# Pogz (Pogo transposable element with ZNF domain), Rattus norvegicus [A0A0G2JY58]

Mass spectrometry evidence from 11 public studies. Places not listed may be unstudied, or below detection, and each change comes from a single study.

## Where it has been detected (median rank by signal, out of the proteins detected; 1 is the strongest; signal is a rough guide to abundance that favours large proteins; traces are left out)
- R28 cells  #1600 of 4200 (1 study)
- neurointermediate lobe of pituitary  #2200 of 7800 (1 study)
- heart primordium  #2100 of 7200 (1 study)
- primitive heart tube  #2500 of 7100 (1 study)
- bone marrow mesenchymal stromal cells  #2600 of 7300 (1 study)
- INS-1E cells  #3400 of 10000 (1 study)
- atrial cardiomyocytes  #2400 of 4400 (1 study)
- cortical neurons  #2600 of 4700 (1 study)
- INS-1 cells  #3000 of 5000 (1 study)
- heart  #3600 of 6700 (1 study)
- cerebellum molecular layer  #3200 of 5100 (1 study)

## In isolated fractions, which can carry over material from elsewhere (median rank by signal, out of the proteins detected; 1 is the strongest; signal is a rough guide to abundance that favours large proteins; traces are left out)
- INS-1E cells, nucleus  #690 of 9300 (1 study)

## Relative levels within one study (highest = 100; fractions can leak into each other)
- fractions of INS-1E cells: nucleus 100, whole 8, membranes 7, cytoplasm 1

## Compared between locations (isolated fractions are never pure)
- Rattus norvegicus INS-1E cells; cytoplasm vs total lysate: 9.3x lower (n=3)
- Rattus norvegicus INS-1E cells; nucleus vs total lysate: 12x higher (n=3)

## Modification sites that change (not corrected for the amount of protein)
- S398 phosphorylation (D3ZV33): differentiated rat L6 myotubes; thapsigargin vs untreated: 20x higher (n=4)